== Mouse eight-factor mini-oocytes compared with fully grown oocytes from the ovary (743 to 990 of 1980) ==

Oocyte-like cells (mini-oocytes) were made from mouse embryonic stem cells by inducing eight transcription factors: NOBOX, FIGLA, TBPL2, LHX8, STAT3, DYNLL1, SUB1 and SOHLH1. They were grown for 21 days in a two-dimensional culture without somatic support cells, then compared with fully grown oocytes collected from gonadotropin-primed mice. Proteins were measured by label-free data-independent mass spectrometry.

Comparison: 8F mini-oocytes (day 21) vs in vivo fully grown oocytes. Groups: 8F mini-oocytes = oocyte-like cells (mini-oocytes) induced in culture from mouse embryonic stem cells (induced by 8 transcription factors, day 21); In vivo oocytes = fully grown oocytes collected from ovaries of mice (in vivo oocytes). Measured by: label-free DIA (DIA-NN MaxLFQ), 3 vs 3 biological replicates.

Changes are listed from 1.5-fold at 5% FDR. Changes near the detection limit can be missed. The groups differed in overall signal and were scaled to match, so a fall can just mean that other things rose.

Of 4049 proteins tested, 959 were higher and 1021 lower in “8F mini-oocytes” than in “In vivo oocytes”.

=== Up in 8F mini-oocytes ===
- Unc5c  3×, q=0.02
- Smu1  3×, q=0.001
- Vrtn  3×, q=0.002
- Mios  3×, q=0.003
- Srp9  3×, q=0.0009
- Cacybp  3×, q=0.0002
- Ipo4  3×, q=0.005
- Pdcd4  3×, q=0.0004
- Pnpla6  3×, q=0.002
- Nudt16  3×, q=0.001
- Fdxr  3×, q=0.001
- Gcc1  3×, q=0.003
- Rdh13  3×, q=0.02
- Gk5  3×, q=0.001
- Hmbs  3×, q=0.0008
- Dhrs4  3×, q=0.004
- As3mt  3×, q=0.001
- Sumo1  3×, q=0.02
- Jakmip1  3×, q=0.0006
- Xab2  3×, q=0.008
- Vps36  3×, q=0.002
- Parp1  3×, q=0.0004
- Nectin2  2.9×, q=0.002
- Braf  2.9×, q=0.0009
- Uckl1  2.9×, q=0.001
- Mrps26  2.9×, q=0.0003
- Tbck  2.9×, q=0.006
- Dhtkd1  2.9×, q=0.001
- Vcl  2.9×, q=0.0002
- Supt5h  2.9×, q=0.0005
- Shroom3  2.9×, q=0.02
- Srsf9  2.9×, q=0.001
- Luc7l2  2.9×, q=0.01
- Lpin3  2.9×, q=0.04
- Vps35l  2.9×, q=0.0005
- Cnpy2  2.9×, q=0.002
- Marcksl1  2.9×, q=0.005
- Srp68  2.9×, q=0.002
- Rbm14  2.9×, q=0.03
- Smarcc1  2.9×, q=0.004
- Hibch  2.8×, q=0.0004
- Snx1  2.8×, q=0.0004
- Slc9a8  2.8×, q=0.02
- Prpf40a  2.8×, q=0.002
- Arfgef3  2.8×, q=0.0009
- Cxadr  2.8×, q=0.001
- Nop58  2.8×, q=0.0009
- Kalrn  2.8×, q=0.03
- Arvcf  2.8×, q=0.02
- Erlin2  2.8×, q=0.0003
- Ap3m2  2.8×, q=0.009
- Pdcd6  2.8×, q=0.008
- Carmil1  2.8×, q=0.02
- Acot9  2.8×, q=0.0008
- Rabep1  2.8×, q=0.0004
- Msto1  2.8×, q=0.002
- Ipo11  2.8×, q=0.01
- Uba3  2.8×, q=0.03
- Tbce  2.8×, q=0.0006
- Gcn1  2.8×, q=0.0004
- Rbm26  2.8×, q=0.003
- Cherp  2.8×, q=0.002
- Scrn3  2.8×, q=0.004
- Mtpn  2.8×, q=0.01
- Sorl1  2.8×, q=0.002
- Iars2  2.8×, q=0.001
- Las1l  2.8×, q=0.0004
- Prodh  2.8×, q=0.008
- Uba5  2.8×, q=0.01
- Wdr18  2.8×, q=0.0004
- Thrap3  2.8×, q=0.01
- Rnf40  2.8×, q=0.0008
- Mrps9  2.8×, q=0.001
- Cad  2.7×, q=0.0003
- Aprt  2.7×, q=0.0006
- Vkorc1l1  2.7×, q=0.002
- Mrpl41  2.7×, q=0.0006
- Vdac1  2.7×, q=0.0003
- Washc4  2.7×, q=0.009
- Rufy2  2.7×, q=0.0006
- Prmt3  2.7×, q=0.0007
- Camlg  2.7×, q=0.0005
- Txnrd2  2.7×, q=0.004
- Dhx16  2.7×, q=0.001
- Tpm3  2.7×, q=0.008
- Dpm3  2.7×, q=0.001
- Hnrnpr  2.7×, q=0.005
- Hmgcl  2.7×, q=0.002
- Plcg1  2.7×, q=0.0009
- Gapdh  2.7×, q=0.03
- Vps53  2.7×, q=0.01
- Aco2  2.7×, q=0.002
- Rptor  2.7×, q=0.003
- Fto  2.7×, q=0.001
- Polrmt  2.7×, q=0.003
- Pak2  2.7×, q=0.002
- Fat2  2.7×, q=0.02
- Mrtfb  2.7×, q=0.009
- Ddx51  2.7×, q=0.008
- Mrpl11  2.7×, q=0.007
- Cstf3  2.6×, q=0.01
- Numa1  2.6×, q=0.002
- Coa3  2.6×, q=0.004
- Gapvd1  2.6×, q=0.004
- Nme1  2.6×, q=0.002
- Smarcb1  2.6×, q=0.0004
- Plec  2.6×, q=0.001
- Eif2a  2.6×, q=0.004
- Slc25a13  2.6×, q=0.04
- Impa1  2.6×, q=0.001
- Scyl2  2.6×, q=0.006
- Gripap1  2.6×, q=0.0004
- Stam  2.6×, q=0.004
- Arhgef12  2.6×, q=0.01
- Rnf2  2.6×, q=0.005
- Glmp  2.6×, q=0.002
- Ccdc88c  2.6×, q=0.001
- Hdac2  2.6×, q=0.0006
- Tm9sf1  2.6×, q=0.003
- Ppwd1  2.6×, q=0.0008
- Smarca4  2.6×, q=0.002
- Sts  2.6×, q=0.001
- Dbt  2.6×, q=0.003
- Macrod1  2.6×, q=0.001

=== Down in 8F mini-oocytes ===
- Srm  3×, q=0.003
- Anln  3×, q=0.05
- Fancd2  3×, q=0.004
- Tpd52l2  3×, q=0.002
- Otub1  3×, q=0.0008
- Gnpat  3×, q=0.002
- Aldh4a1  2.9×, q=0.01
- Pik3r4  2.9×, q=0.0005
- Ppp4r1  2.9×, q=0.0008
- Plxna2  2.9×, q=0.03
- Xrcc4  2.9×, q=0.002
- Plxnc1  2.9×, q=0.002
- Entpd1  2.9×, q=0.03
- Bap1  2.9×, q=0.003
- Mprip  2.9×, q=0.0008
- Ago3  2.9×, q=0.007
- Capza1  2.9×, q=0.02
- Itga1  2.9×, q=0.008
- Dnajc9  2.9×, q=0.002
- Eif4a1  2.9×, q=0.009
- Vdac3  2.9×, q=0.01
- Sntb2  2.9×, q=0.002
- Eif4e3  2.9×, q=0.007
- Exd2  2.9×, q=0.0007
- Isyna1  2.9×, q=0.009
- Clcc1  2.9×, q=0.004
- Sdf2l1  2.9×, q=0.01
- Rims3  2.9×, q=0.005
- Nlrp5  2.9×, q=0.001
- Apbb1  2.9×, q=0.003
- Tubb4b  2.9×, q=0.008
- Skap2  2.9×, q=0.02
- Rrm2  2.8×, q=0.0006
- Ptgis  2.8×, q=0.001
- Fbxo30  2.8×, q=0.0005
- Slc11a2  2.8×, q=0.002
- Pcm1  2.8×, q=0.0008
- Cul1  2.8×, q=0.0004
- Paat  2.8×, q=0.0009
- Gltp  2.8×, q=0.002
- Cit  2.8×, q=0.0006
- Atp2c1  2.8×, q=0.003
- Coro1c  2.8×, q=0.04
- Rab3gap1  2.8×, q=0.0003
- Mboat2  2.8×, q=0.02
- Plxnb2  2.8×, q=0.0008
- Orc2  2.8×, q=0.001
- Ssrp1  2.8×, q=0.002
- Aurkc  2.8×, q=0.005
- Ubqln1  2.8×, q=0.009
- Abr  2.8×, q=0.0003
- Tpd52  2.8×, q=0.002
- Neu3  2.8×, q=0.04
- Osbpl8  2.7×, q=0.001
- Eloc  2.7×, q=0.0003
- Rcan3  2.7×, q=0.007
- Aldh7a1  2.7×, q=0.01
- Vapa  2.7×, q=0.05
- Rab3gap2  2.7×, q=0.0003
- Nudt9  2.7×, q=0.02
- Bag6  2.7×, q=0.004
- Chga  2.7×, q=0.005
- Dipk1b  2.7×, q=0.01
- Phldb1  2.7×, q=0.02
- Pcnt  2.7×, q=0.0008
- Prkag1  2.7×, q=0.001
- Ubxn4  2.7×, q=0.009
- Bub1  2.7×, q=0.001
- Pold3  2.7×, q=0.007
- Tdrd12  2.7×, q=0.002
- Dtymk  2.7×, q=0.04
- Ttll12  2.7×, q=0.05
- Fbxo7  2.7×, q=0.006
- Rnf14  2.7×, q=0.0003
- Atl1  2.7×, q=0.001
- Acot8  2.7×, q=0.001
- Orc5  2.7×, q=0.002
- Nup88  2.7×, q=0.02
- Dtx2  2.7×, q=0.002
- Dcaf11  2.7×, q=0.0008
- Atp6v1e1  2.7×, q=0.03
- Banp  2.7×, q=0.009
- Wdr48  2.7×, q=0.002
- Ldhd  2.7×, q=0.0006
- Prkcd  2.7×, q=0.0005
- Cgn  2.7×, q=0.0003
- Atp6ap1  2.7×, q=0.0008
- Psmb4  2.7×, q=0.02
- Nudt5  2.7×, q=0.003
- Dcakd  2.6×, q=0.002
- Rdh10  2.6×, q=0.005
- Srprb  2.6×, q=0.005
- E2f5  2.6×, q=0.004
- Txndc5  2.6×, q=0.0007
- Ecpas  2.6×, q=0.0002
- Cisd1  2.6×, q=0.03
- Acadsb  2.6×, q=0.0007
- Slc16a1  2.6×, q=0.03
- Stxbp4  2.6×, q=0.001
- Prickle1  2.6×, q=0.007
- Hjurp  2.6×, q=0.05
- Epc1  2.6×, q=0.005
- St3gal5  2.6×, q=0.004
- Sec14l3  2.6×, q=0.03
- Spast  2.6×, q=0.0008
- Cpt2  2.6×, q=0.002
- Pcmt1  2.6×, q=0.006
- Pdlim2  2.6×, q=0.002
- Wdr1  2.6×, q=0.02
- Hspa5  2.6×, q=0.005
- Ubfd1  2.6×, q=0.005
- Mtor  2.6×, q=0.003
- Trpc4ap  2.6×, q=0.01
- Pdia5  2.6×, q=0.001
- Tdrkh  2.6×, q=0.001
- Rb1cc1  2.6×, q=0.004
- Acaa1b  2.6×, q=0.007
- Cd55  2.6×, q=0.04
- Nek3  2.5×, q=0.004
- Pla2g15  2.5×, q=0.001
- Atp6v1c1  2.5×, q=0.002
- Nasp  2.5×, q=0.0006
- Galm  2.5×, q=0.0007
- Rab11fip5  2.5×, q=0.006